Proteins co-purifying with FLAG-tagged Kastor and Polluks from mouse testis

Kastor and Polluks are two small sperm-specific polypeptides encoded by a single mouse locus (Gm9999) that was previously annotated as a long noncoding RNA. Both sit in the outer mitochondrial membrane. Testes from adult knock-in mice carrying a FLAG tag on endogenous Kastor or Polluks were lysed in Triton X-100. Bound proteins were captured on anti-FLAG beads, eluted with FLAG peptide and compared with the same procedure on testes from mice without a knock-in. The knock-in group pools the Kastor and Polluks pull-downs.

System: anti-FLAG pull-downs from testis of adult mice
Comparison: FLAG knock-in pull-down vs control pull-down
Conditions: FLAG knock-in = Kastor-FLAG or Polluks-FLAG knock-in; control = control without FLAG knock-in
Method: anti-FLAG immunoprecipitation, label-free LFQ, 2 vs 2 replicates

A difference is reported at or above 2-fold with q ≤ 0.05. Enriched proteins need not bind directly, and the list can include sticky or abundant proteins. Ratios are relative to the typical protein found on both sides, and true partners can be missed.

Of 339 proteins tested, 36 were enriched.

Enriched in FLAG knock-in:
Atp5f1b	1200×, 2/2 agree, q=2e-06
Vdac2	490×, 2/2 agree, q=2e-05
Hk1	140×, 2/2 agree, q=2e-05
Immt	85×, 2/2 agree, q=2e-05
Ccdc136	81×, 2/2 agree, q=3e-05
Atp5f1a	49×, 2/2 agree, q=6e-05
Samm50	22×, 2/2 agree, q=0.03
Crybg3	12×, 2/2 agree, q=0.003
Prkar1a	9.4×, 2/2 agree, q=0.002
Mlec	7.5×, 2/2 agree, q=0.01
Ddost	5.6×, 2/2 agree, q=0.03

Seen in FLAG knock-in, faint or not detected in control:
Armc12	2/2 replicates
Vdac3	2/2 replicates
Misfa	2/2 replicates
Spata19	2/2 replicates
Tbc1d21	2/2 replicates
Synj2bp	2/2 replicates
Atp5me	2/2 replicates
Vdac1	2/2 replicates
Atp5f1d	2/2 replicates
Atp5mf	2/2 replicates
Chchd3	2/2 replicates
Atp5pb	2/2 replicates
Mtatp8	2/2 replicates
Atp5pd	2/2 replicates
Adam18	2/2 replicates
Sec61b	2/2 replicates
Gng12	2/2 replicates
Uqcrq	2/2 replicates
Serpinb6	2/2 replicates
Tomm70	2/2 replicates
Saysd1	2/2 replicates
Rmdn3	2/2 replicates
Gnai3	2/2 replicates
Cisd1	2/2 replicates
Sfn/Ywhab	2/2 replicates

All three voltage-dependent anion channels, VDAC1, VDAC2 and VDAC3, are enriched or found only with the baits, along with the VDAC partner hexokinase-1. Several proteins tied to building the sperm mitochondrial sheath, including ARMC12, TBC1D21, SPATA19 and MISFA, are also detected only with the baits. The many ATP synthase, MICOS and outer-membrane import subunits may partly reflect mitochondrial membrane pieces carried along with the baits rather than direct binders.